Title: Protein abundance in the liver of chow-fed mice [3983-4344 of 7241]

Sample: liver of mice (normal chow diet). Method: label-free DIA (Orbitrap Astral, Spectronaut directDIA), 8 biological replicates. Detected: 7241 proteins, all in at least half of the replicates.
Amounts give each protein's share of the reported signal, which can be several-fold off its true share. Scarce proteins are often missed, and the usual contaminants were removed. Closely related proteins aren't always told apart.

3983. Apip [Q9WVQ5] | 16 ppm
3984. Washc2 [Q6PGL7] | 16 ppm
3985. Stmn1 [P54227] | 16 ppm
3986. Slc10a5 [Q5PT54] | 16 ppm
3987. Ankrd17 [Q99NH0] | 16 ppm
3988. Ilkap [Q8R0F6] | 16 ppm
3989. F12 [Q80YC5] | 16 ppm
3990. Stag1 [Q9D3E6] | 16 ppm
3991. Rpl22l1 [Q9D7S7] | 16 ppm
3992. Arfgap1 [Q9EPJ9] | 16 ppm
3993. Aaas [P58742] | 16 ppm
3994. Nfix [P70257] | 16 ppm
3995. Pwp2 [Q8BU03] | 16 ppm
3996. Lrrfip2 [Q91WK0] | 16 ppm
3997. Tra2a [Q6PFR5] | 16 ppm
3998. Grk2 [Q99MK8] | 16 ppm
3999. Vps52 [Q8C754] | 16 ppm
4000. Nucb2 [P81117] | 16 ppm
4001. Pik3r1 [P26450] | 16 ppm
4002. Pigt [Q8BXQ2] | 16 ppm
4003. Rpia [P47968] | 16 ppm
4004. Sdsl [Q8R238] | 16 ppm
4005. Chid1 [Q922Q9] | 16 ppm
4006. Kpna6 [O35345] | 16 ppm
4007. Tmem223 [Q9CQE2] | 16 ppm
4008. Crip2 [Q9DCT8] | 16 ppm
4009. Dsc2 [P55292] | 16 ppm
4010. Polr2l [P62876] | 16 ppm
4011. Pggt1b [Q8BUY9] | 16 ppm
4012. Abcd4 [O89016] | 16 ppm
4013. Inhbc [P55104] | 16 ppm
4014. Wdfy3 [Q6VNB8] | 16 ppm
4015. Sbf1 [Q6ZPE2] | 16 ppm
4016. Met [P16056] | 16 ppm
4017. Atg16l1 [Q8C0J2] | 16 ppm
4018. Tp53rkb [Q99PW4] | 16 ppm
4019. Slc6a13 [P31649] | 16 ppm
4020. St3gal3 [P97325] | 16 ppm
4021. Ppp1r21 [Q3TDD9] | 16 ppm
4022. Pyhin1 [Q8BV49] | 16 ppm
4023. Mtpap [Q9D0D3] | 16 ppm
4024. Dio1 [Q61153] | 16 ppm
4025. Uevld [Q3U1V6] | 16 ppm
4026. Cpne2 [P59108] | 16 ppm
4027. Tppp [Q7TQD2] | 16 ppm
4028. Mbnl1 [Q9JKP5] | 16 ppm
4029. Eipr1 [Q8K0G5] | 16 ppm
4030. Fam25a [Q8CF02] | 16 ppm
4031. Nol9 [Q3TZX8] | 16 ppm
4032. Tbc1d10a [P58802] | 16 ppm
4033. Ezr [P26040] | 16 ppm
4034. Dxo [O70348] | 16 ppm
4035. Kctd21 [Q3URF8] | 16 ppm
4036. Cldn12 [Q9ET43] | 16 ppm
4037. Gbp2 [Q9Z0E6] | 16 ppm
4038. Vav2 [Q60992] | 16 ppm
4039. Nubp1 [Q9R060] | 16 ppm
4040. Erg28 [Q9ERY9] | 16 ppm
4041. Cd55 [Q61475] | 16 ppm
4042. Pdcd11 [Q6NS46] | 16 ppm
4043. Slc9a6 [A1L3P4] | 16 ppm
4044. Srxn1 [Q9D975] | 16 ppm
4045. Uqcc1 [Q9CWU6] | 16 ppm
4046. Vcam1 [P29533] | 16 ppm
4047. Upf2 [A2AT37] | 16 ppm
4048. Gtpbp8 [Q9CY28] | 16 ppm
4049. Rpa2 [Q62193] | 16 ppm
4050. Slc2a1 [P17809] | 16 ppm
4051. Coq4 [Q8BGB8] | 16 ppm
4052. Cd82 [P40237] | 16 ppm
4053. Rhpn2 [Q8BWR8] | 16 ppm
4054. Nup85 [Q8R480] | 16 ppm
4055. Sbno1 [Q689Z5] | 16 ppm
4056. Dnajb6 [O54946] | 16 ppm
4057. Rras2 [P62071] | 16 ppm
4058. Epdr1 [Q99M71] | 16 ppm
4059. Abhd10 [Q6PE15] | 16 ppm
4060. Ddx3y [Q62095] | 16 ppm
4061. Slc30a9 [Q5IRJ6] | 16 ppm
4062. Vamp3 [P63024] | 16 ppm
4063. Myo7a [P97479] | 16 ppm
4064. Safb2 [Q80YR5] | 16 ppm
4065. D3Ertd751e [Q8BGN2] | 16 ppm
4066. Psmg2 [Q9EST4] | 16 ppm
4067. Zer1 [Q80ZJ6] | 16 ppm
4068. Cdc16 [Q8R349] | 16 ppm
4069. Tep1 [P97499] | 15 ppm
4070. Rbfox2 [Q8BP71] | 15 ppm
4071. Crnkl1 [P63154] | 15 ppm
4072. Ubr2 [Q6WKZ8] | 15 ppm
4073. Abhd3 [Q91ZH7] | 15 ppm
4074. Sdcbp [O08992] | 15 ppm
4075. Mtmr2 [Q9Z2D1] | 15 ppm
4076. Bcr [Q6PAJ1] | 15 ppm
4077. Seh1l [Q8R2U0] | 15 ppm
4078. Rabl6 [Q5U3K5] | 15 ppm
4079. Cpsf2 [O35218] | 15 ppm
4080. Elp2 [Q91WG4] | 15 ppm
4081. Armt1 [A6H630] | 15 ppm
4082. Arglu1 [Q3UL36] | 15 ppm
4083. Ctps2 [P70303] | 15 ppm
4084. Comtd1 [Q8BIG7] | 15 ppm
4085. Cyp11a1 [Q9QZ82] | 15 ppm
4086. Atp6v0a2 [P15920] | 15 ppm
4087. Tmem70 [Q921N7] | 15 ppm
4088. Dusp28 [Q8BTR5] | 15 ppm
4089. Cmtm8 [Q9CZR4] | 15 ppm
4090. Romo1 [P60603] | 15 ppm
4091. Hsd3b2 [P26149] | 15 ppm
4092. Zyg11b [Q3UFS0] | 15 ppm
4093. Slc7a8 [Q9QXW9] | 15 ppm, seen in 6 of 8
4094. Gvin1 [Q80SU7] | 15 ppm
4095. Slc1a2 [P43006] | 15 ppm
4096. Borcs5 [Q9D920] | 15 ppm
4097. Vipas39 [Q8BGQ1] | 15 ppm
4098. Susd2 [Q9DBX3] | 15 ppm
4099. Larp7 [Q05CL8] | 15 ppm
4100. Serpinb8 [O08800] | 15 ppm
4101. Ppig [A2AR02] | 15 ppm
4102. Elp4 [Q9ER73] | 15 ppm
4103. Rnf170 [Q8CBG9] | 15 ppm
4104. Zc3h11a [Q6NZF1] | 15 ppm
4105. Cnpy4 [Q8BQ47] | 15 ppm
4106. Tbcc [Q8VCN9] | 15 ppm
4107. Cnn3 [Q9DAW9] | 15 ppm
4108. Atpaf1 [Q811I0] | 15 ppm
4109. D2hgdh [Q8CIM3] | 15 ppm
4110. Trip4 [Q9QXN3] | 15 ppm
4111. Git1 [Q68FF6] | 15 ppm
4112. Twf2 [Q9Z0P5] | 15 ppm
4113. Rbm4 [Q8C7Q4] | 15 ppm
4114. Rbsn [Q80Y56] | 15 ppm
4115. Kif21a [Q9QXL2] | 15 ppm
4116. Aoc3 [O70423] | 15 ppm
4117. Sema4g [Q9WUH7] | 15 ppm
4118. Oxld1 [Q9CR10] | 15 ppm
4119. Mcrip1 [Q3UGS4] | 15 ppm
4120. Nt5c3b [Q3UFY7] | 15 ppm
4121. Bfar [Q8R079] | 15 ppm
4122. Dmac1 [Q9CQ00] | 15 ppm
4123. Grb14 [Q9JLM9] | 15 ppm
4124. Zranb2 [Q9R020] | 15 ppm
4125. Map3k8 [Q07174] | 15 ppm
4126. Pxn [Q8VI36] | 15 ppm
4127. Gatad2a [Q8CHY6] | 15 ppm
4128. Tp53bp2 [Q8CG79] | 15 ppm
4129. Vps39 [Q8R5L3] | 15 ppm
4130. Il16 [O54824] | 15 ppm
4131. Mtmr10 [Q7TPM9] | 15 ppm
4132. Immp2l [Q8BPT6] | 15 ppm
4133. Spast [Q9QYY8] | 15 ppm
4134. Pitpnc1 [Q8K4R4] | 15 ppm
4135. Stambp [Q9CQ26] | 15 ppm
4136. Nipsnap2 [O55126] | 15 ppm
4137. Churc1 [Q6DG52] | 15 ppm
4138. Smarcd2 [Q99JR8] | 15 ppm
4139. Ig heavy chain V-III region A4 (P01796) | 15 ppm
4140. Ttc19 [Q8CC21] | 15 ppm
4141. Dph6 [Q9CQ28] | 15 ppm
4142. Dnajc22 [Q8CHS2] | 15 ppm
4143. Dguok [Q9QX60] | 15 ppm
4144. Stag2 [O35638] | 15 ppm
4145. Wdr13 [Q91V09] | 15 ppm
4146. Nfkb1 [P25799] | 15 ppm
4147. Ddhd2 [Q80Y98] | 15 ppm
4148. Ppp2r2d [Q925E7] | 15 ppm
4149. Cln5 [Q3UMW8] | 15 ppm
4150. Cmc2 [Q8K199] | 15 ppm
4151. Camk2d [Q6PHZ2] | 15 ppm
4152. Scyl1 [Q9EQC5] | 15 ppm
4153. Grwd1 [Q810D6] | 15 ppm
4154. Tubb1 [A2AQ07] | 15 ppm
4155. Tmtc3 [Q8BRH0] | 15 ppm
4156. Ktn1 [Q61595] | 15 ppm
4157. Ube2a [Q9Z255] | 15 ppm
4158. Nop10 [Q9CQS2] | 15 ppm
4159. Poldip3 [Q8BG81] | 15 ppm
4160. Reps2 [Q80XA6] | 15 ppm
4161. Polg2 [Q9QZM2] | 15 ppm
4162. Sf3b5 [Q923D4] | 15 ppm
4163. Ftsj3 [Q9DBE9] | 15 ppm
4164. Med4 [Q9CQA5] | 15 ppm
4165. Rtf2 [Q99K95] | 15 ppm
4166. Rab3gap1 [Q80UJ7] | 15 ppm
4167. Dnajc2 [P54103] | 15 ppm
4168. Hk2 [O08528] | 15 ppm
4169. Daglb [Q91WC9] | 15 ppm
4170. Luzp1 [Q8R4U7] | 15 ppm
4171. Dtnb [O70585] | 15 ppm
4172. Pea15 [Q62048] | 15 ppm
4173. Vps4a [Q8VEJ9] | 15 ppm
4174. Naa30 [Q8CES0] | 15 ppm
4175. Arpp19 [P56212] | 15 ppm
4176. Dock7 [Q8R1A4] | 15 ppm
4177. Slc16a10 [Q3U9N9] | 15 ppm
4178. Bcas3 [Q8CCN5] | 15 ppm
4179. Cdc123 [Q8CII2] | 14 ppm
4180. Telo2 [Q9DC40] | 14 ppm
4181. Trmu [Q9DAT5] | 14 ppm
4182. Mob4 [Q6PEB6] | 14 ppm
4183. Chmp5 [Q9D7S9] | 14 ppm
4184. B4galt1 [P15535] | 14 ppm
4185. Csnk1g3 [Q8C4X2] | 14 ppm
4186. Rc3h1 [Q4VGL6] | 14 ppm
4187. Uxt [Q9WTZ0] | 14 ppm
4188. Cdc23 [Q8BGZ4] | 14 ppm
4189. Tbc1d22a [Q8R5A6] | 14 ppm
4190. Msh2 [P43247] | 14 ppm
4191. Dctpp1 [Q9QY93] | 14 ppm
4192. Lzic [Q8K3C3] | 14 ppm
4193. Kras [P32883] | 14 ppm
4194. Plcg1 [Q62077] | 14 ppm
4195. Mrpl51 [Q9CPY1] | 14 ppm
4196. Notch2 [O35516] | 14 ppm
4197. Tmem62 [Q8BXJ9] | 14 ppm
4198. Cand2 [Q6ZQ73] | 14 ppm
4199. Rbm17 [Q8JZX4] | 14 ppm
4200. Wdr81 [Q5ND34] | 14 ppm
4201. Dcaf1 [Q80TR8] | 14 ppm
4202. Entpd2 [O55026] | 14 ppm
4203. Bin3 [Q9JI08] | 14 ppm
4204. Prkd2 [Q8BZ03] | 14 ppm
4205. Hdac10 [Q6P3E7] | 14 ppm
4206. Ig kappa chain V-V region L6 (P01638) | 14 ppm
4207. Baz1b [Q9Z277] | 14 ppm
4208. Kank1 [E9Q238] | 14 ppm
4209. Mtr [A6H5Y3] | 14 ppm
4210. Slc6a6 [O35316] | 14 ppm
4211. Pten [O08586] | 14 ppm
4212. Raver1 [Q9CW46] | 14 ppm
4213. Cox20 [Q9D7J4] | 14 ppm
4214. Acsl3 [Q9CZW4] | 14 ppm
4215. Plcb1 [Q9Z1B3] | 14 ppm
4216. Trrap [Q80YV3] | 14 ppm
4217. Dlc1 [Q9R0Z9] | 14 ppm
4218. Tsen34 [Q8BMZ5] | 14 ppm
4219. Ints11 [Q9CWS4] | 14 ppm
4220. Lhpp [Q9D7I5] | 14 ppm
4221. Rft1 [Q8C3B8] | 14 ppm
4222. Supt4h1a/Supt4h1b [P63271] | 14 ppm
4223. Niban2 [Q8R1F1] | 14 ppm
4224. Gla [P51569] | 14 ppm
4225. Ints6 [Q6PCM2] | 14 ppm
4226. Gmpr2 [Q99L27] | 14 ppm
4227. Ptk2b [Q9QVP9] | 14 ppm
4228. Magi3 [Q9EQJ9] | 14 ppm
4229. Rnf13 [O54965] | 14 ppm
4230. Isyna1 [Q9JHU9] | 14 ppm
4231. Nt5c2 [Q3V1L4] | 14 ppm
4232. Art4 [Q9CRA0] | 14 ppm
4233. Thoc6 [Q5U4D9] | 14 ppm
4234. Ciapin1 [Q8WTY4] | 14 ppm
4235. Zng1 [Q8VEH6] | 14 ppm
4236. Gatb [Q99JT1] | 14 ppm
4237. Atp9b [P98195] | 14 ppm
4238. Cyp2b9 [P12790] | 14 ppm
4239. Dohh [Q99LN9] | 14 ppm
4240. Wdr12 [Q9JJA4] | 14 ppm
4241. Ptp4a1 [Q63739] | 14 ppm
4242. Ptp4a2 [O70274] | 14 ppm
4243. Thada [A8C756] | 14 ppm
4244. Smad3 [Q8BUN5] | 14 ppm
4245. Ttc32 [Q9DAC7] | 14 ppm
4246. Pxdc1 [Q8JZU6] | 14 ppm
4247. Nrde2 [Q80XC6] | 14 ppm
4248. Gimd1 [E9PW74] | 14 ppm
4249. Cirbp [P60824] | 14 ppm
4250. Arl6ip1 [Q9JKW0] | 14 ppm
4251. Ubl5 [Q9EPV8] | 14 ppm
4252. Ndufaf5 [A2APY7] | 14 ppm
4253. Apoc2 [Q05020] | 14 ppm
4254. Cpd [O89001] | 14 ppm
4255. Trim21 [Q62191] | 14 ppm
4256. Itprid2 [Q922B9] | 14 ppm
4257. Ggt7 [Q99JP7] | 14 ppm
4258. Spg11 [Q3UHA3] | 14 ppm
4259. Rnf181 [Q9CY62] | 14 ppm
4260. Coch [Q62507] | 14 ppm
4261. Knop1 [Q9Z2Q2] | 14 ppm
4262. H2-Ab1 [P14483] | 14 ppm
4263. Glt1d1 [A4FUP9] | 14 ppm
4264. Trappc1 [Q5NCF2] | 14 ppm
4265. Itpk1 [Q8BYN3] | 14 ppm
4266. Atg2a [Q6P4T0] | 14 ppm
4267. Psenen [Q9CQR7] | 14 ppm
4268. Fbxl20 [Q9CZV8] | 14 ppm
4269. Pdf [S4R2K0] | 14 ppm
4270. Clcn3 [P51791] | 14 ppm
4271. Alg8 [Q6P8H8] | 14 ppm
4272. Dhx58 [Q99J87] | 14 ppm
4273. Clptm1l [Q8BXA5] | 14 ppm
4274. P2rx4 [Q9JJX6] | 14 ppm
4275. Itch [Q8C863] | 14 ppm
4276. Itga9 [B8JK39] | 14 ppm
4277. Chmp1b1 [Q99LU0] | 14 ppm
4278. Mief2 [Q5NCS9] | 14 ppm
4279. Gosr2 [O35166] | 14 ppm
4280. Arhgef10l [A2AWP8] | 14 ppm
4281. Nucks1 [Q80XU3] | 14 ppm
4282. Fmc1 [Q9CR13] | 14 ppm
4283. Tacc1 [Q6Y685] | 14 ppm
4284. Dhrsx [Q8VBZ0] | 14 ppm
4285. Pik3cb [Q8BTI9] | 14 ppm
4286. Cox7a1 [P56392] | 14 ppm
4287. Fmnl3 [Q6ZPF4] | 14 ppm
4288. Usp2 [O88623] | 14 ppm
4289. Dnajc8 [Q6NZB0] | 14 ppm
4290. Nrf1 [Q9WU00] | 14 ppm
4291. Rnf25 [Q9QZR0] | 14 ppm
4292. Pygm [Q9WUB3] | 14 ppm
4293. Slc25a40 [Q8BGP6] | 14 ppm
4294. Rpusd3 [Q14AI6] | 14 ppm
4295. Gtf2b [P62915] | 14 ppm
4296. Snrpb2 [Q9CQI7] | 14 ppm
4297. Syngr2 [O55101] | 14 ppm
4298. Fbln1 [Q08879] | 14 ppm
4299. Ctr9 [Q62018] | 14 ppm
4300. Macroh2a2 [Q8CCK0] | 14 ppm
4301. Tbce [Q8CIV8] | 14 ppm
4302. Pkp4 [Q68FH0] | 14 ppm
4303. Oxct1 [Q9D0K2] | 14 ppm
4304. Golga7 [Q91W53] | 14 ppm
4305. Dpf2 [Q61103] | 14 ppm
4306. Chm [Q9QXG2] | 14 ppm
4307. Naa40 [Q8VE10] | 14 ppm
4308. Nherf2 [Q9JHL1] | 14 ppm
4309. Atxn3 [Q9CVD2] | 14 ppm
4310. Stxbp1 [O08599] | 14 ppm
4311. Sympk [Q80X82] | 14 ppm
4312. Dhrs13 [Q5SS80] | 13 ppm
4313. Col6a5 [A6H584] | 13 ppm
4314. Aagab [Q8R2R3] | 13 ppm
4315. Gpr89 [Q8BS95] | 13 ppm
4316. Slc43a1 [Q8BSM7] | 13 ppm
4317. Arih1 [Q9Z1K5] | 13 ppm
4318. Sin3a [Q60520] | 13 ppm
4319. Snapin [Q9Z266] | 13 ppm
4320. Oard1 [Q8R5F3] | 13 ppm
4321. Fhod1 [Q6P9Q4] | 13 ppm
4322. Wwox [Q91WL8] | 13 ppm
4323. Vrk2 [Q8BN21] | 13 ppm
4324. Vps33b [P59016] | 13 ppm
4325. Wdr5 [P61965] | 13 ppm
4326. Ncoa5 [Q91W39] | 13 ppm
4327. Necap2 [Q9D1J1] | 13 ppm
4328. Casp9 [Q8C3Q9] | 13 ppm
4329. Rnf185 [Q91YT2] | 13 ppm
4330. Wdr45b [Q9CR39] | 13 ppm
4331. Atp7b [Q64446] | 13 ppm
4332. D17h6s53e [Q9Z1R4] | 13 ppm
4333. Tbck [Q8BM85] | 13 ppm
4334. Yy1 [Q00899] | 13 ppm
4335. Fgd4 [Q91ZT5] | 13 ppm
4336. Nfkbia [Q9Z1E3] | 13 ppm
4337. Snw1 [Q9CSN1] | 13 ppm
4338. Tatdn1 [Q6P8M1] | 13 ppm
4339. Ptgfrn [Q9WV91] | 13 ppm
4340. Homer2 [Q9QWW1] | 13 ppm
4341. Fmr1 [P35922] | 13 ppm
4342. Snx24 [Q9CRB0] | 13 ppm
4343. Smpd4 [Q6ZPR5] | 13 ppm
4344. Degs1 [O09005] | 13 ppm